## Fbxo43 (F-box only protein 43) in Mus musculus [Q8CDI2]

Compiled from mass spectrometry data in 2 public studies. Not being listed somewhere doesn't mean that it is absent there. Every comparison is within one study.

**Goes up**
C2C12 mouse myotubes; T-cadherin siRNA vs control siRNA: 18-fold (n=4)

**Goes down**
cultured early preimplantation embryos of mice; cycloheximide (12 h) vs untreated (12 h): quantified only in Control 12 h (n=2)
mouse oocytes and preimplantation embryos; late 2-cell embryo vs late 1-cell embryo: quantified only in late 1-cell (n=3)